# OsI_04778 – Ribosomal_L18_c domain-containing protein in Oryza sativa

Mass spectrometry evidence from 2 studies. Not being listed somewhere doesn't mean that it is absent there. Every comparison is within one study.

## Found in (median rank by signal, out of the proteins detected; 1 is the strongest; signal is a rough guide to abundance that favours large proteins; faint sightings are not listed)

leaf: no. 6000 of 10000 (1 study)

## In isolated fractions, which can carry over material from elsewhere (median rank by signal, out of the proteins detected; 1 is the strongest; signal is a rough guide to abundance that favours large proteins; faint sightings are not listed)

leaf sheath, plasma membrane: no. 150 of 1900 (1 study)
etiolated seedling, plasma membrane: no. 190 of 1500 (1 study)
leaf, plasma membrane: no. 330 of 2000 (1 study)